# Ixodes ricinus putative formimidoyltransferase-cyclodeaminase (A0A131XP82)

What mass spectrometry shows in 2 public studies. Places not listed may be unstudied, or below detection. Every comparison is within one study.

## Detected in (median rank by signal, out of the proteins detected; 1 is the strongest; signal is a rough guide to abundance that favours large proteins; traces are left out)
• midgut  #230 of 930 (2 studies, 180 to 280)

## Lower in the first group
• 1 day of feeding vs unfed [midgut of adult female Ixodes ricinus ticks]: 2.4× (n=3)
• 3 days of feeding vs unfed [midgut of adult female Ixodes ricinus ticks]: quantified only in Unfed (n=3)
• 5 days of feeding vs unfed [midgut of adult female Ixodes ricinus ticks]: quantified only in Unfed (n=3)
• 11 days after detachment vs unfed [midgut of adult female Ixodes ricinus ticks]: quantified only in Unfed (n=3)